# Serine/threonine-protein phosphatase PP2A-4 catalytic subunit (PP2A4) in Arabidopsis thaliana

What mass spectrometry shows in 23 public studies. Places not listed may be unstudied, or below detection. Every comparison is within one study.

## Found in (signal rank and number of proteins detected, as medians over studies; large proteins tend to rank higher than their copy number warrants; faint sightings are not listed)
* cell suspension culture  #580 of 4800 (1 study)
* root  #830 of 4800 (5 studies, 520 to 4500)
* mature pollen  #740 of 3700 (1 study)
* seed  #1400 of 7800 (1 study)
* shoot  #1800 of 5200 (4 studies, 810 to 4100)
* seedling  #1900 of 5400 (7 studies, 820 to 3100)
* cultured cells  #2000 of 5100 (2 studies, 860 to 3200)

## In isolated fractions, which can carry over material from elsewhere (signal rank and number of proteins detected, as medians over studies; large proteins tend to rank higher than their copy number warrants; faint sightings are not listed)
* cell suspension culture, soluble fraction  #280 of 6000 (1 study)
* hypocotyl, cytosol  #700 of 2900 (1 study)
* root, plasma membrane  #980 of 4800 (1 study)

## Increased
* Arabidopsis thaliana Col-0 plants | nitrogen starvation vs control with nitrogen | 1.5-fold (n=4)
* Arabidopsis thaliana plants | nitrogen starvation vs control with nitrogen, in atg5 knockout | 1.6-fold (n=4)
* Arabidopsis thaliana plants | nitrogen starvation vs control with nitrogen, in atg7 knockout | 1.6-fold (n=4)
* Arabidopsis thaliana plants | nitrogen starvation vs control with nitrogen, in atg8 nine-gene mutant | 1.6-fold (n=4)

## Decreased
* roots of Arabidopsis thaliana seedlings | G. diazotrophicus PAL5 volatiles (21 days) vs no volatiles | 1.5-fold (n=3)